## Homo sapiens OC90, Otoconin-90

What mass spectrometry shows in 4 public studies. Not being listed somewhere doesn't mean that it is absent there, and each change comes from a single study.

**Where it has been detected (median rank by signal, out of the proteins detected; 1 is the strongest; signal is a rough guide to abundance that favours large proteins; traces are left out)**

retinal pigment epithelium: no. 1500 of 7100 (1 study)
iPSC-derived retinal pigment epithelium: no. 1700 of 7600 (1 study)
LPS141 cells: no. 2700 of 8200 (1 study)
SK-MEL-2 cells: no. 3800 of 8000 (1 study)
BLM cells: no. 4700 of 7700 (1 study)
K562 cells: no. 4700 of 7500 (1 study)
NCI-H2030 cells: no. 5100 of 7900 (1 study)
SK-MEL-147 cells: no. 5200 of 8000 (1 study)
A431 cells: no. 5500 of 7900 (1 study)

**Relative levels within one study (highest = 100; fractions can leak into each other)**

LPS141 cells 100, BLM cells 62, NCI-H2030 cells 54, SK-MEL-2 cells 54, down to K562 cells 27

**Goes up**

human induced pluripotent stem cells 201B7 vs human dermal fibroblasts HDF1388 in culture | iPSC 201B7 vs parental dermal fibroblasts | 2.3x (n=3)

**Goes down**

human induced pluripotent stem cell-derived retinal pigment epithelium monolayers | 12 h after enzymatic dissociation vs undissociated monolayer | 1.8x (n=3)
human induced pluripotent stem cell-derived retinal pigment epithelium monolayers | 48 h after enzymatic dissociation vs undissociated monolayer | 2.4x (n=3)